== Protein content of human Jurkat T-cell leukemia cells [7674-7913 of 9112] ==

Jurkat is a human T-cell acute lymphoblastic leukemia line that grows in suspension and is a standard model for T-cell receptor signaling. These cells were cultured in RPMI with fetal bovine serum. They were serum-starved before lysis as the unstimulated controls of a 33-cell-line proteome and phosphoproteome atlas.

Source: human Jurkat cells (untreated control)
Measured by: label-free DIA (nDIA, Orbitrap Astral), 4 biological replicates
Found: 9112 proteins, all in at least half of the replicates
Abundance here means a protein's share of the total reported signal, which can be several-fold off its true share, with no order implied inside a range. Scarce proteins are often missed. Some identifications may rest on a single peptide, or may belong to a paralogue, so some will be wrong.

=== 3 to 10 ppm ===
ACACB [O00763]; ACVR1 [Q04771]; ACVR1B [P36896]; ADCY3 [O60266]; ADCY7 [P51828]; ADGRL1 [O94910]; AIFM2 [Q9BRQ8]; AKIP1 [Q9NQ31]; ALOX12B [O75342]; ANKIB1 [Q9P2G1]; ARSK [Q6UWY0]; ASXL1 [Q8IXJ9]; ATN1 [P54259]; BACH2 [Q9BYV9]; BCDIN3D [Q7Z5W3]; BCL2L11 [O43521].
BIN2 [Q9UBW5]; BLZF1 [Q9H2G9]; BMAL1 [O00327]; BMI1 [P35226]; BORCS8 [Q96FH0]; C1orf74 [Q96LT6]; C2CD3 [Q4AC94]; CASZ1 [Q86V15]; CCDC126 [Q96EE4]; CCDC138 [Q96M89]; CCDC14 [Q49A88]; CCDC71L [Q8N9Z2]; CCNQ [Q8N1B3]; CDPF1 [Q6NVV7]; CEP120 [Q8N960]; CEP63 [Q96MT8].
CEP85L [Q5SZL2]; CES3 [Q6UWW8]; CHD6 [Q8TD26]; CHST12 [Q9NRB3]; CISD3 [P0C7P0]; CLK1 [P49759]; CNTROB [Q8N137]; COQ2 [Q96H96]; CRISPLD1 [Q9H336]; CTC1 [Q2NKJ3]; CXCR4 [P61073]; CYREN [Q9BWK5]; CYTH3 [O43739]; DBF4 [Q9UBU7]; DPF1 [Q92782]; DRAM2 [Q6UX65].
DYRK2 [Q92630]; EEF1AKMT1 [Q8WVE0]; EEF2KMT [Q96G04]; EFCAB14 [O75071]; EIF4E3 [Q8N5X7]; ELK1 [P19419]; ENTPD5 [O75356]; EPOP [A6NHQ4]; ERN1 [O75460]; ESCO1 [Q5FWF5]; EVI5L [Q96CN4]; FAAP100 [Q0VG06]; FABP6 [P51161]; FAM117A [Q9C073]; FANCL [Q9NW38]; FBXL17 [Q9UF56].
FLT1 [P17948]; FOXD2 [O60548]; FSD1L [Q9BXM9]; FUNDC1 [Q8IVP5]; GALNT11 [Q8NCW6]; GANC [Q8TET4]; GCH1 [P30793]; GOLGA8IP [A6NC78]; GPANK1 [O95872]; GUCY1A1 [Q02108]; GYPC [P04921]; H2BK1 [A0A2R8Y619]; HERC3 [Q15034]; HID1 [Q8IV36]; HIPK2 [Q9H2X6]; HIVEP1 [P15822].
HOMER3 [Q9NSC5]; HOXB7 [P09629]; HOXD13 [P35453]; HPS4 [Q9NQG7]; IFIT1 [P09914]; IFT52 [Q9Y366]; IKZF5 [Q9H5V7]; INO80B [Q9C086]; INPP5E [Q9NRR6]; IRX2 [Q9BZI1]; ISL2 [Q96A47]; JRKL [Q9Y4A0]; KATNBL1 [Q9H079]; KCTD2 [Q14681]; KDM6B [O15054]; KLHL26 [Q53HC5].
LBHD1 [Q9BQE6]; LCOR [Q96JN0]; LIME1 [Q9H400]; LMO4 [P61968]; LRRC45 [Q96CN5]; MACIR [Q96GV9]; MAD2L2 [Q9UI95]; MAP3K11 [Q16584]; MAP7D3 [Q8IWC1]; MAP9 [Q49MG5]; MAPK11 [Q15759]; MAPK6 [Q16659]; MARK4 [Q96L34]; MCPH1 [Q8NEM0]; MDM1 [Q8TC05]; MFNG [O00587].
MFSD3 [Q96ES6]; MIGA2 [Q7L4E1]; MKRN1 [Q9UHC7]; MLLT10 [P55197]; MLLT3 [P42568]; MPHOSPH9 [Q99550]; MPV17 [P39210]; MSH3 [P20585]; NAT9 [Q9BTE0]; NBPF10 [Q6P3W6]; NDEL1 [Q9GZM8]; NDST1 [P52848]; NEGR1 [Q7Z3B1]; NETO2 [Q8NC67]; NEURL4 [Q96JN8]; NIPA1 [Q7RTP0].
NKX2-1 [P43699]; NPHP4 [O75161]; OGFOD2 [Q6N063]; PCDH15 [Q96QU1]; PCNX3 [Q9H6A9]; PEMT [Q9UBM1]; PIGM [Q9H3S5]; PIGN [O95427]; PIK3C2B [O00750]; PIK3IP1 [Q96FE7]; PKNOX1 [P55347]; PLEKHA3 [Q9HB20]; PLEKHA8 [Q96JA3]; PLEKHO1 [Q53GL0]; POTEJ [P0CG39]; PPM1E [Q8WY54].
PPP1R16B [Q96T49]; PPP2R3C [Q969Q6]; PTPRN2 [Q92932]; PUSL1 [Q8N0Z8]; PWWP3A [Q2TAK8]; RAB15 [P59190]; RALGPS2 [Q86X27]; RBL2 [Q08999]; RETREG1 [Q9H6L5]; RGS12 [O14924]; RHOBTB3 [O94955]; RIMS2 [Q9UQ26]; RIT1 [Q92963]; RLIM [Q9NVW2]; RMDN2 [Q96LZ7]; RNF187 [Q5TA31].
RNF216 [Q9NWF9]; RNF7 [Q9UBF6]; RNFT1 [Q5M7Z0]; RTKN2 [Q8IZC4]; RXYLT1 [Q9Y2B1]; SARAF [Q96BY9]; SCAND1 [P57086]; SEMA7A [O75326]; SERINC5 [Q86VE9]; SH3BP5L [Q7L8J4]; SIMC1 [Q8NDZ2]; SIPA1L2 [Q9P2F8]; SKI [P12755]; SLC16A13 [Q7RTY0]; SLC23A2 [Q9UGH3]; SLC30A6 [Q6NXT4].
SLC35A3 [Q9Y2D2]; SLC35D1 [Q9NTN3]; SLC38A10 [Q9HBR0]; SLC38A7 [Q9NVC3]; SLC8A2 [Q9UPR5]; SLC9A7 [Q96T83]; SMPD2 [O60906]; SOS2 [Q07890]; ST7L [Q8TDW4]; SUMO3 [P55854]; TESK2 [Q96S53]; TFDP2 [Q14188]; TGFBR1 [P36897]; THAP3 [Q8WTV1]; THAP9 [Q9H5L6]; TLE4 [Q04727].
TM2D3 [Q9BRN9]; TMCC1 [O94876]; TMEM238 [C9JI98]; TMEM35B [Q8NCS4]; TMEM39B [Q9GZU3]; TMEM67 [Q5HYA8]; TNFAIP8L2 [Q6P589]; TPCN2 [Q8NHX9]; TRAF3IP1 [Q8TDR0]; TRAIP [Q9BWF2]; TRERF1 [Q96PN7]; TRIM37 [O94972]; TRIM62 [Q9BVG3]; TROAP [Q12815]; TRPV2 [Q9Y5S1]; TSHR [P16473].
TSPAN7 [P41732]; TTC8 [Q8TAM2]; TTLL4 [Q14679]; TUBB8 [Q3ZCM7]; TUSC3 [Q13454]; TVP23B [Q9NYZ1]; UBTD1 [Q9HAC8]; VSIR [Q9H7M9]; WDFY2 [Q96P53]; WDR17 [Q8IZU2]; WDR83OS [Q9Y284]; XKR8 [Q9H6D3]; YY1AP1 [Q9H869]; ZBTB14 [O43829]; ZBTB45 [Q96K62]; ZDHHC4 [Q9NPG8].
ZFAND3 [Q9H8U3]; ZFY [P08048]; ZMAT5 [Q9UDW3]; ZNF131 [P52739]; ZNF160 [Q9HCG1]; ZNF414 [Q96IQ9]; ZNF445 [P59923]; ZNF518B [Q9C0D4]; ZNF652 [Q9Y2D9]; ZNF654 [Q8IZM8]; ZNF684 [Q5T5D7]; ZNF770 [Q6IQ21]; ZNF773 [Q6PK81]; ZNF775 [Q96BV0]; ZRSR2 [Q15696]; ZUP1 [Q96AP4].